# Thalassolituus oleivorans MIL-1 grown on n-octacosane versus n-tetradecane (1 to 234 of 468)

Thalassolituus oleivorans MIL-1, a marine bacterium specialised for degrading alkanes, was grown for 4 days at 16 °C in ONR7a artificial seawater medium. Its sole carbon source was either the long-chain alkane n-octacosane (C28) or the medium-chain alkane n-tetradecane (C14). Medium-chain alkanes are typically hydroxylated at a terminal carbon by alkane 1-monooxygenases. Long-chain alkanes may instead follow a subterminal route involving a Baeyer-Villiger monooxygenase and an esterase.

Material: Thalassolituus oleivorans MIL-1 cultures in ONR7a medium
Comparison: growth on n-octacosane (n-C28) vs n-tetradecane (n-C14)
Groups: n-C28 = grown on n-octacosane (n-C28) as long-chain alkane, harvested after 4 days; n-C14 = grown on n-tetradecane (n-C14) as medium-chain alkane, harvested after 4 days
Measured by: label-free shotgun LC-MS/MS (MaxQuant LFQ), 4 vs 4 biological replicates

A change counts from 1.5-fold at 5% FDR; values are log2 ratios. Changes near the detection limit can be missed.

Of 1319 proteins tested, 252 were higher and 216 lower in “n-C28” than in “n-C14”.

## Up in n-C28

| Symbol | Accession | Name | Log2 fold change | Consistent replicates | q |
| --- | --- | --- | --- | --- | --- |
| TOL_3187 | M5DWE4 | SSD domain-containing protein | +8.1 | 4/4 | 6e-08 |
| TOL_3516 | M5E997 | Phage tail collar | +5.5 | 4/4 | 3e-07 |
| TOL_3188 | M5DVM3 | Porin domain-containing protein | +5.4 | 4/4 | 6e-07 |
| TOL_3515 | M5DWE5 | Phage tail collar | +4.7 | 4/4 | 3e-05 |
| TOL_3068 | M5DV92 | Uncharacterized protein | +4.4 | 4/4 | 6e-07 |
| TOL_3514 | M5DX26 | Microcystin dependent protein MdpB | +4.2 | 4/4 | 5e-06 |
| TOL_1963 | M5DT29 | Aconitate hydratase | +3.9 | 4/4 | 4e-08 |
| TOL_0906 | M5DQ85 | Carboxylesterase | +3.9 | 4/4 | 2e-07 |
| TOL_1625 | M5E3I0 | Long-chain fatty acid transport protein | +3.7 | 4/4 | 4e-08 |
| TOL_1105 | M5E1W3 | Putative sodium symporter protein | +3.4 | 4/4 | 6e-08 |
| TOL_1090 | M5E1R7 | Porin | +2.9 | 4/4 | 4e-08 |
| TOL_1202 | M5DNV1 | Uncharacterized protein | +2.9 | 4/4 | 9e-05 |
| TOL_1120 | M5E1X5 | Outer membrane protein beta-barrel domain-containing protein | +2.8 | 4/4 | 8e-07 |
| TOL_3208 | M5DVN4 | Chemotaxis methyl-accepting receptor HlyB-like 4HB MCP domain-containing protein | +2.7 | 4/4 | 3e-07 |
| TOL_0709 | M5DPS7 | Flavin-binding family monooxygenase | +2.7 | 4/4 | 5e-06 |
| TOL_1623 | M5DSC2 | Predicted double-glycine peptidase | +2.6 | 4/4 | 7e-06 |
| TOL_0056 | M5DL76 | Lipoprotein | +2.6 | 4/4 | 8e-07 |
| TOL_2668 | M5DT54 | Glutathione S-transferase | +2.5 | 4/4 | 3e-06 |
| TOL_0365 | M5DNS6 | Protein kinase domain-containing protein | +2.5 | 4/4 | 2e-07 |
| TOL_0634 | M5DPM5 | Bacterial virulence factor lipase N-terminal domain-containing protein | +2.5 | 4/4 | 3e-06 |
| TOL_0306 | M5DYZ7 | Methyl-accepting chemotaxis protein | +2.4 | 4/4 | 2e-05 |
| TOL_0635 | M5DNQ9 | ABC-type dipeptide transport system, periplasmic component | +2.3 | 4/4 | 4e-08 |
| TOL_1465 | M5DPM9 | Uncharacterized protein | +2.2 | 4/4 | 2e-05 |
| TOL_0388 | M5DLW8 | Hemolysin-coregulated protein | +2.2 | 4/4 | 2e-06 |
| TOL_1624 | M5DRE3 | Flagellar protein FilC | +2.1 | 4/4 | 4e-07 |
| TOL_1973 | M5DT40 | Short-chain dehydrogenase/reductase SDR | +2.1 | 4/4 | 5e-06 |
| TOL_1637 | M5DRM0 | Probable aconitate hydratase | +2.1 | 4/4 | 2e-06 |
| TOL_2365 | M5DTL3 | Methyl-accepting chemotaxis protein | +2.1 | 4/4 | 3e-06 |
| TOL_0392 | M5DZ89 | TPS family secretin | +2.1 | 4/4 | 1e-07 |
| TOL_1622 | M5DRK8 | DUF6160 domain-containing protein | +2.1 | 4/4 | 7e-05 |
| TOL_1269 | M5DRB6 | Uncharacterized protein | +2.0 | 4/4 | 1e-05 |
| TOL_2331 | M5DU24 | Methyl-accepting chemotaxis protein | +2.0 | 4/4 | 6e-06 |
| TOL_2871 | M5DV21 | PilY1 beta-propeller domain-containing protein | +2.0 | 4/4 | 7e-06 |
| TOL_1305 | M5DRE1 | Diguanylate cyclase | +2.0 | 4/4 | 3e-05 |
| TOL_0618 | M5DNR0 | DUF2846 domain-containing protein | +1.9 | 4/4 | 0.0001 |
| TOL_0387 | M5DZ84 | Uncharacterized protein | +1.9 | 4/4 | 2e-07 |
| TOL_0244 | M5DNH1 | TonB-dependent receptor, plug | +1.9 | 4/4 | 2e-05 |
| TOL_2924 | M5E789 | RND type efflux pump involved in aminoglycoside resistance | +1.9 | 3/3 | 0.002 |
| TOL_1193 | M5DQF0 | NAD-specific glutamate dehydrogenase | +1.9 | 4/4 | 0.002 |
| TOL_1101 | M5DNL8 | DUF3034 family protein | +1.9 | 4/4 | 1e-05 |
| TOL_1028 | M5DQP0 | secretion protein HlyD family protein | +1.8 | 4/4 | 4e-07 |
| acsA | M5DQ58 | Acetyl-coenzyme A synthetase | +1.8 | 4/4 | 8e-07 |
| TOL_1947 | M5DSE2 | Uncharacterized protein | +1.8 | 4/4 | 0.003 |
| TOL_2481 | M5E5Y2 | Purine-binding chemotaxis protein CheW | +1.8 | 4/4 | 5e-05 |
| prpB | M5E3J0 | 2-methylisocitrate lyase | +1.8 | 4/4 | 1e-05 |
| TOL_1029 | M5DPP7 | Leucine-binding protein domain-containing protein | +1.8 | 3/3 | 0.003 |
| TOL_0708 | M5DNZ0 | Methyl-accepting chemotaxis protein | +1.8 | 4/4 | 1e-06 |
| TOL_3240 | M5DUT8 | Type 4 fimbrial biogenesis protein PilO | +1.7 | 4/4 | 3e-06 |
| TOL_0751 | M5E0B6 | Methyl-accepting chemotaxis protein | +1.7 | 4/4 | 7e-06 |
| TOL_3362 | M5DV37 | CBS domain-containing protein | +1.7 | 4/4 | 7e-05 |
| TOL_2467 | M5DSG5 | Uncharacterized protein | +1.7 | 4/4 | 2e-05 |
| TOL_2508 | M5DU09 | Probable methyl-accepting chemotaxis protein | +1.7 | 4/4 | 4e-06 |
| TOL_1891 | M5DSW5 | Uncharacterized protein | +1.7 | 4/4 | 0.001 |
| rpsR | M5DWP7 | 30S ribosomal protein S18 | +1.6 | 4/4 | 0.002 |
| TOL_2510 | M5DTQ6 | CheA signal transduction histidine kinase | +1.6 | 4/4 | 0.0003 |
| TOL_0367 | M5DZ61 | Uncharacterized protein | +1.6 | 4/4 | 7e-05 |
| TOL_0612 | M5DMF4 | Superoxide dismutase | +1.6 | 4/4 | 3e-05 |
| TOL_0111 | M5DLD0 | Phosphatidylserine decarboxylase proenzyme | +1.6 | 4/4 | 0.0006 |
| TOL_3511 | M5E990 | Bacterial Ig-like domain-containing protein | +1.6 | 3/3 | 0.0005 |
| TOL_2556 | M5E667 | Uncharacterized protein | +1.6 | 4/4 | 0.001 |
| TOL_0370 | M5DNT1 | Type VI secretion protein IcmF | +1.6 | 4/4 | 0.0002 |
| TOL_2948 | M5DUW3 | Probable chemotaxis transducer | +1.5 | 4/4 | 1e-05 |
| TOL_1685 | M5E3N0 | Superoxide dismutase | +1.5 | 3/3 | 0.002 |
| TOL_1156 | M5E1Z4 | NarX-like N-terminal domain-containing protein | +1.5 | 4/4 | 2e-05 |
| atpC | M5DW75 | ATP synthase epsilon chain | +1.5 | 4/4 | 0.0008 |
| TOL_1132 | M5DQB2 | DNA topoisomerase I | +1.5 | 3/3 | 0.003 |
| TOL_1636 | M5DQ81 | Citrate synthase | +1.4 | 4/4 | 0.0004 |
| TOL_2689 | M5DUL9 | Sodium ion-translocating decarboxylase subunit beta | +1.4 | 4/4 | 0.001 |
| TOL_0636 | M5E014 | Outer membrane lipoprotein-sorting protein | +1.4 | 4/4 | 2e-06 |
| TOL_0987 | M5DPK4 | Oxidoreductase, FAD/FMN-binding superfamily | +1.4 | 4/4 | 4e-06 |
| dctP2 | M5DX74 | TRAP dicarboxylate transporter, periplasmic subunit P | +1.4 | 4/4 | 0.0001 |
| TOL_1976 | M5DR30 | Histidine triad family protein VC2075 | +1.4 | 4/4 | 0.004 |
| TOL_1532 | M5DS27 | FimV N-terminal domain-containing protein | +1.4 | 4/4 | 0.002 |
| TOL_1246 | M5E267 | Alpha/beta hydrolase fold protein | +1.4 | 4/4 | 0.0003 |
| TOL_0157 | M5DLG0 | CheY-like receiver protein | +1.4 | 4/4 | 0.0002 |
| TOL_1767 | M5DRY1 | Electron transfer flavoprotein-ubiquinone oxidoreductase | +1.4 | 4/4 | 3e-06 |
| TOL_3155 | M5DUL4 | Putative short-chain dehydrogenase | +1.3 | 4/4 | 0.001 |
| TOL_0897 | M5DPB8 | Putative lipoprotein | +1.3 | 4/4 | 0.005 |
| TOL_2530 | M5DTT5 | Flagellin | +1.3 | 4/4 | 0.003 |
| TOL_0372 | M5DZ67 | Type VI secretion-associated protein, ImpA family | +1.3 | 4/4 | 0.0002 |
| TOL_2504 | M5DUH9 | Anti-sigma F factor antagonist | +1.3 | 4/4 | 0.009 |
| TOL_0377 | M5DZ73 | Type VI secretion protein, VC_A0110 family | +1.3 | 4/4 | 6e-05 |
| TOL_1361 | M5DQS1 | AcrA/AcrE family protein | +1.3 | 4/4 | 0.0004 |
| TOL_3680 | M5DXB0 | Uncharacterized protein | +1.3 | 4/4 | 0.005 |
| TOL_1027 | M5DPX4 | AcrB gene product | +1.3 | 4/4 | 0.0003 |
| TOL_3035 | M5DU63 | Flagellar motor component | +1.2 | 4/4 | 0.004 |
| TOL_1785 | M5DQK0 | Methyl-accepting chemotaxis protein | +1.2 | 4/4 | 0.0006 |
| TOL_2617 | M5E6C5 | Uncharacterized protein | +1.2 | 4/4 | 0.0006 |
| TOL_3659 | M5DW51 | FecR protein domain-containing protein | +1.2 | 4/4 | 0.001 |
| coq7 | M5E723 | 2-nonaprenyl-3-methyl-6-methoxy-1,4-benzoquinol hydroxylase | +1.2 | 4/4 | 5e-05 |
| TOL_0904 | M5DN28 | DUF4442 domain-containing protein | +1.2 | 4/4 | 0.0002 |
| TOL_0192 | M5DLI2 | Protein kinase putative | +1.2 | 4/4 | 0.008 |
| TOL_0763 | M5DP48 | Methyl-accepting chemotaxis protein | +1.2 | 4/4 | 0.002 |
| TOL_1486 | M5DR43 | Putative CheW protein | +1.2 | 4/4 | 0.0003 |
| TOL_0558 | M5DPE0 | Lipoprotein | +1.2 | 4/4 | 0.0003 |
| TOL_0149 | M5DMJ6 | Outer membrane protein (Porin) | +1.2 | 4/4 | 0.0001 |
| TOL_1593 | M5DS88 | VWFA domain-containing protein | +1.2 | 4/4 | 0.02 |
| TOL_1316 | M5DQN7 | Uncharacterized protein | +1.2 | 4/4 | 0.002 |
| TOL_0368 | M5DLV4 | Type VI secretion protein | +1.1 | 4/4 | 0.0002 |
| TOL_0621 | M5E003 | Uncharacterized protein | +1.1 | 4/4 | 2e-05 |
| TOL_0077 | M5DMH6 | Cytochrome c4 | +1.1 | 4/4 | 0.0002 |
| rplL | M5DWL9 | 50S ribosomal protein L7/L12 | +1.1 | 4/4 | 0.002 |
| TOL_1239 | M5DR92 | 3-ketoacyl-(Acyl-carrier-protein) reductase | +1.1 | 4/4 | 2e-05 |
| TOL_3241 | M5DW33 | Type 4 fimbrial biogenesis protein PilN | +1.1 | 4/4 | 3e-05 |
| TOL_2596 | M5E6A6 | Chemotaxis protein | +1.1 | 4/4 | 0.002 |
| TOL_2840 | M5DTK5 | FMN oxidoreductase | +1.1 | 4/4 | 0.001 |

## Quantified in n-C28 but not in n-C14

| Gene | Protein id | Name | Replicates detected |
| --- | --- | --- | --- |
| TOL_3272 | M5DW54 | Cytochrome c domain-containing protein | 4/4 |
| TOL_3185 | M5DUP1 | Halogenase | 4/4 |
| TOL_1768 | M5DSM6 | DUF6160 domain-containing protein | 4/4 |
| TOL_0838 | M5DMX3 | FAD-dependent pyridine nucleotide-disulfide oxidoreductase | 4/4 |
| TOL_1276 | M5E295 | Fructosamine kinase | 4/4 |
| TOL_3267 | M5DW49 | DUF6795 domain-containing protein | 4/4 |
| TOL_0044 | M5DMB1 | Oxidoreductase, short chain dehydrogenase/reductase family | 4/4 |
| TOL_2735 | M5DUQ8 | Hypothetical OpaR | 4/4 |
| TOL_2650 | M5DV02 | histidine kinase | 4/4 |
| TOL_2667 | M5E6H7 | Glutathione S-transferase domain protein | 4/4 |
| TOL_1987 | M5DSJ0 | Response regulator | 4/4 |

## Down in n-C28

| Gene | Accession | Name | Log2 fold change | Consistent replicates | q |
| --- | --- | --- | --- | --- | --- |
| TOL_2658 | M5DT46 | Fatty acid desaturase | -5.2 | 4/4 | 4e-08 |
| TOL_2371 | M5DU55 | Oxidoreductase FAD/NAD(P)-binding subunit | -4.8 | 4/4 | 3e-07 |
| TOL_2659 | M5DUJ8 | Oxidoreductase FAD/NAD(P)-binding subunit | -4.3 | 3/3 | 4e-07 |
| TOL_1904 | M5DQV7 | HAD-superfamily hydrolase subfamily IIIA:Phosphatase kdsC | -3.9 | 3/3 | 0.02 |
| thiC | M5DRG5 | Phosphomethylpyrimidine synthase | -3.5 | 4/4 | 2e-06 |
| TOL_1990 | M5E4H5 | Beta-ketoacyl synthase, C-terminal domain protein | -3.2 | 3/3 | 0.0002 |
| TOL_1476 | M5DR33 | 3-ketoacyl-ACP synthase I | -3.2 | 4/4 | 2e-08 |
| TOL_1647 | M5DRM8 | Malonyl CoA-acyl carrier protein transacylase | -3.0 | 4/4 | 2e-07 |
| TOL_1462 | M5DRU7 | PepSY-associated TM helix | -3.0 | 4/4 | 4e-08 |
| TOL_0223 | M5DMT3 | Aldehyde dehydrogenase | -2.8 | 4/4 | 5e-06 |
| TOL_1571 | M5DRD8 | Peptidase M14 domain-containing protein | -2.7 | 4/4 | 6e-06 |
| TOL_1054 | M5DPS6 | Phospholipid/glycerol acyltransferase domain-containing protein | -2.7 | 4/4 | 8e-07 |
| TOL_2766 | M5DUT1 | PKHD-type hydroxylase TOL_2766 | -2.5 | 4/4 | 4e-07 |
| TOL_2760 | M5DTC8 | MotA/TolQ/ExbB proton channel family protein | -2.4 | 4/4 | 0.0002 |
| bioB | M5DNR2 | Biotin synthase | -2.4 | 4/4 | 0.0003 |
| TOL_1055 | M5E1K3 | Phosphate acetyltransferase | -2.4 | 4/4 | 4e-07 |
| TOL_2092 | M5DSW8 | Uncharacterized protein | -2.4 | 4/4 | 3e-06 |
| lpxD | M5DUB0 | UDP-3-O-acylglucosamine N-acyltransferase | -2.3 | 4/4 | 1e-06 |
| TOL_2765 | M5DTD3 | FMN-dependent alpha-hydroxy acid dehydrogenase | -2.2 | 4/4 | 4e-07 |
| TOL_1949 | M5DS57 | Glutathione peroxidase | -2.2 | 4/4 | 4e-05 |
| TOL_1847 | M5DSS8 | Enoyl-[acyl-carrier-protein] reductase | -2.2 | 4/4 | 6e-06 |
| TOL_0685 | M5DNU8 | HTH luxR-type domain-containing protein | -2.1 | 4/4 | 2e-06 |
| TOL_1167 | M5DNR7 | Probable signal peptide protein | -2.0 | 2/2 | 0.0005 |
| TOL_2150 | M5DRN3 | Transcriptional regulator, LysR family protein | -2.0 | 4/4 | 2e-06 |
| TOL_1648 | M5DSE0 | FabG gene product | -2.0 | 4/4 | 1e-06 |
| thiG | M5DTH7 | Thiazole synthase | -2.0 | 4/4 | 2e-06 |
| TOL_0946 | M5DQE0 | Transcriptional Regulator, BadM/Rrf2 family protein | -2.0 | 4/4 | 2e-05 |
| TOL_2763 | M5DUF0 | TonB C-terminal domain-containing protein | -1.9 | 4/4 | 2e-05 |
| lpxA | M5DSC6 | Acyl-[acyl-carrier-protein]--UDP-N-acetylglucosamine O-acyltransferase | -1.9 | 4/4 | 1e-05 |
| TOL_1464 | M5E2T7 | FpvA2 gene product | -1.9 | 4/4 | 4e-07 |
| cobT | M5DNV9 | Nicotinate-nucleotide--dimethylbenzimidazole phosphoribosyltransferase | -1.9 | 2/2 | 0.004 |
| bioF | M5DP21 | 8-amino-7-oxononanoate synthase | -1.9 | 4/4 | 0.005 |
| lpxB | M5E5T0 | Lipid-A-disaccharide synthase | -1.8 | 4/4 | 8e-06 |
| TOL_3477 | M5DWN6 | TonB-dependent receptor | -1.8 | 4/4 | 0.001 |
| TOL_3547 | M5DVP8 | Poly-beta-hydroxyalkanoate depolymerase | -1.8 | 4/4 | 0.0003 |
| fabZ | M5DTT0 | 3-hydroxyacyl-[acyl-carrier-protein] dehydratase FabZ | -1.7 | 4/4 | 3e-06 |
| ilvA | M5E9G4 | L-threonine dehydratase | -1.7 | 4/4 | 3e-06 |
| TOL_1521 | M5DR82 | Adenylosuccinate lyase | -1.7 | 3/3 | 0.02 |
| TOL_2519 | M5DUJ1 | Fis family two component sigma-54 specific transcriptional regulator | -1.7 | 3/3 | 0.02 |
| recA | M5DM04 | Protein RecA | -1.7 | 4/4 | 5e-06 |
| TOL_2205 | M5DSX6 | Glycosyltransferase | -1.6 | 3/3 | 0.0005 |
| TOL_2134 | M5DT18 | Quinolinate synthase | -1.6 | 2/2 | 0.004 |
| TOL_0633 | M5DNS3 | Acetyl-CoA acetyltransferase | -1.6 | 4/4 | 2e-06 |
| TOL_2349 | M5DS43 | SufD gene product | -1.6 | 4/4 | 8e-07 |
| rlmN | M5DN65 | Dual-specificity RNA methyltransferase RlmN | -1.6 | 4/4 | 0.0009 |
| TOL_1245 | M5DQ82 | DUF349 domain-containing protein | -1.6 | 4/4 | 0.0006 |
| TOL_3174 | M5E8A4 | Carbonic anhydrase | -1.6 | 4/4 | 2e-05 |
| TOL_2313 | M5E5G3 | Poly(3-hydroxyalkanoate) synthetase | -1.5 | 4/4 | 7e-06 |
| mnmG | M5DXL3 | tRNA uridine 5-carboxymethylaminomethyl modification enzyme MnmG | -1.5 | 4/4 | 0.005 |
| TOL_0960 | M5DPQ6 | Import inner membrane translocase subunit Tim44 | -1.5 | 4/4 | 0.001 |
| ispH | M5DV28 | 4-hydroxy-3-methylbut-2-enyl diphosphate reductase | -1.5 | 3/3 | 0.0005 |
| TOL_1174 | M5DR45 | Mobilization protein MobD | -1.5 | 4/4 | 4e-05 |
| TOL_1356 | M5DQR7 | Uncharacterized protein | -1.5 | 4/4 | 0.002 |
| TOL_3176 | M5DVZ4 | 2-oxoglutarate carboxylase small subunit | -1.5 | 4/4 | 3e-06 |
| TOL_2348 | M5E5J7 | Cysteine desulfurase activator ATPase | -1.5 | 4/4 | 7e-06 |
| TOL_2347 | M5DTA1 | FeS assembly protein SufB | -1.4 | 4/4 | 6e-06 |
| TOL_2213 | M5DT75 | Putative sulfotransferase protein | -1.4 | 4/4 | 0.0002 |
| TOL_0910 | M5DPJ4 | GCVT N-terminal domain-containing protein | -1.4 | 4/4 | 0.0005 |
| TOL_2764 | M5E6R8 | TonB-dependent receptor | -1.4 | 4/4 | 2e-06 |
| TOL_2727 | M5DUC3 | 3-oxoacyl-(Acyl-carrier-protein) synthase III | -1.4 | 4/4 | 2e-05 |
| TOL_0697 | M5DML1 | ROK | -1.4 | 3/3 | 0.02 |
| TOL_3521 | M5E9A7 | Molybdenum cofactor biosynthesis protein B | -1.4 | 4/4 | 4e-05 |
| TOL_2195 | M5DSX0 | Nucleoside-diphosphate-sugar pyrophosphorylase | -1.4 | 2/2 | 0.002 |
| TOL_2350 | M5DTK0 | Cysteine desulfurase | -1.4 | 4/4 | 3e-05 |
| TOL_2352 | M5DTA6 | FeS assembly SUF system protein SufT | -1.4 | 3/3 | 0.0006 |
| TOL_0544 | M5DNG8 | Iron permease FTR1/Cytochrome c domain protein | -1.4 | 4/4 | 3e-06 |
| bioA | M5E0F1 | Adenosylmethionine-8-amino-7-oxononanoate aminotransferase | -1.4 | 4/4 | 0.0005 |
| TOL_2208 | M5DT71 | Acyl-CoA synthetases (AMP-forming)/AMP-acid ligases II | -1.4 | 4/4 | 4e-05 |
| htpG | M5DRG0 | Chaperone protein HtpG | -1.3 | 4/4 | 1e-05 |
| hslO | M5DW04 | 33 kDa chaperonin | -1.3 | 4/4 | 0.0006 |
| TOL_2207 | M5DRS7 | Cell wall biosynthesis glycosyltransferase | -1.3 | 4/4 | 0.001 |
| TOL_2439 | M5DSD3 | Zinc metalloprotease | -1.3 | 4/4 | 0.0005 |
| TOL_2536 | M5E643 | EpsT | -1.3 | 4/4 | 0.0004 |
| hflX | M5E7M2 | GTPase HflX | -1.3 | 4/4 | 0.0002 |
| bioD | M5DP63 | ATP-dependent dethiobiotin synthetase BioD | -1.3 | 4/4 | 0.001 |
| TOL_2815 | M5DTH9 | Cyclopropane-fatty-acyl-phospholipid synthase | -1.3 | 4/4 | 0.0008 |
| TOL_3329 | M5DWN7 | Uncharacterized protein | -1.3 | 4/4 | 0.004 |
| TOL_1357 | M5DRI6 | CusB-like beta-barrel domain-containing protein | -1.3 | 4/4 | 4e-05 |
| TOL_3193 | M5DVM6 | Alkyl hydroperoxide reductase subunit F | -1.3 | 4/4 | 0.0002 |
| TOL_1125 | M5E1X9 | DUF5610 domain-containing protein | -1.3 | 4/4 | 0.0006 |
| TOL_3499 | M5DX11 | DUF3696 domain-containing protein | -1.3 | 4/4 | 0.01 |
| TOL_2449 | M5DSE6 | Pirin-related protein | -1.3 | 4/4 | 0.001 |
| ureG | M5DN77 | Urease accessory protein UreG | -1.3 | 4/4 | 0.0005 |
| TOL_1006 | M5DQL6 | Ferrous iron transport protein B | -1.3 | 4/4 | 6e-06 |
| TOL_0683 | M5DNW8 | FMN-binding domain-containing protein | -1.2 | 4/4 | 0.0009 |
| TOL_2526 | M5E631 | Peptide chain release factor 2 | -1.2 | 4/4 | 0.003 |
| TOL_3175 | M5DUN2 | Pyruvate or oxaloacetate carboxylase decarboxylase subunit | -1.2 | 4/4 | 8e-06 |
| TOL_0536 | M5DM83 | Transposase IS66 | -1.2 | 4/4 | 0.01 |
| fumC | M5E888 | Fumarate hydratase class II | -1.2 | 4/4 | 0.006 |
| TOL_0947 | M5DPH1 | Cysteine desulfurase used in synthesis of Fe-S cluster (TRNA4-thiouridine sulfur transferase) | -1.1 | 4/4 | 0.0009 |
| mutL | M5DVW2 | DNA mismatch repair protein MutL | -1.1 | 4/4 | 0.03 |
| hisD | M5DW30 | Histidinol dehydrogenase | -1.1 | 4/4 | 0.001 |
| TOL_1358 | M5DQJ8 | Uncharacterized protein | -1.1 | 4/4 | 0.02 |
| thiI | M5E3M3 | Probable tRNA sulfurtransferase | -1.1 | 4/4 | 0.002 |
| TOL_1644 | M5DRF7 | Large ribosomal RNA subunit accumulation protein YceD | -1.1 | 4/4 | 0.002 |
| TOL_0677 | M5DMJ7 | dTDP-4-dehydrorhamnose reductase | -1.1 | 2/2 | 0.01 |
| TOL_2776 | M5DUT9 | Deoxyribodipyrimidine photolyase-related protein | -1.1 | 4/4 | 0.001 |
| lipA | M5DUQ7 | Lipoyl synthase | -1.1 | 4/4 | 0.002 |
| TOL_2008 | M5DT80 | Transcriptional regulator Anr | -1.1 | 4/4 | 0.0008 |
| TOL_3341 | M5E8M4 | Replicative DNA helicase | -1.1 | 4/4 | 0.02 |
| TOL_2992 | M5DVS7 | Hydrolase yhcX | -1.1 | 4/4 | 0.0006 |
| TOL_2219 | M5DTT2 | Hypothetical ABC-type phosphate/phosphonate transport system, periplasmic component | -1.0 | 4/4 | 0.02 |
| TOL_2472 | M5DSH0 | Ribonucleotide-diphosphate reductase beta subunit | -1.0 | 4/4 | 4e-05 |
| TOL_0668 | M5DNV4 | UDP-N-acetylmuramate:L-alanyl-gamma-D-glutamyl-meso-diaminopimelate ligase | -1.0 | 4/4 | 0.003 |
| murC | M5DP87 | UDP-N-acetylmuramate--L-alanine ligase | -1.0 | 4/4 | 0.006 |

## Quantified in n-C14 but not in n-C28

| Gene | Accession | Name | Replicates detected |
| --- | --- | --- | --- |
| TOL_3349 | M5DWQ2 | Flavodoxin | 4/4 |
| TOL_2095 | M5E4X1 | Thiamine biosynthesis protein ThiO | 4/4 |
| TOL_1550 | M5DPX3 | Methyl-accepting chemotaxis protein | 4/4 |
| TOL_0095 | M5DYG7 | Putative fatty acid desaturase | 4/4 |
| bioC | M5DPX9 | Malonyl-[acyl-carrier protein] O-methyltransferase | 4/4 |
| TOL_3541 | M5E9E2 | Diaminobutyrate--2-oxoglutarate aminotransferase | 4/4 |
| TOL_2019 | M5DSC7 | START domain-containing protein | 4/4 |
| TOL_2107 | M5DSY6 | Mannosyl-3-phosphoglycerate phosphatase | 4/4 |
| TOL_0605 | M5DNN5 | Peptidyl-tRNA hydrolase domain protein | 4/4 |
| rnd | M5DS81 | Ribonuclease D | 4/4 |
| TOL_2158 | M5DSU5 | histidine kinase | 4/4 |
| TOL_2191 | M5E558 | PhoD-like phosphatase metallophosphatase domain-containing protein | 4/4 |

Higher on octacosane are a flavin-binding monooxygenase, a carboxylesterase and a FadL-type long-chain fatty acid transport protein, the proposed subterminal oxidation and uptake machinery, along with porins and phage tail collar proteins. Higher on tetradecane are fatty acid desaturases, fatty acid synthesis enzymes, an aldehyde dehydrogenase and thiamine biosynthesis proteins such as ThiC and ThiG.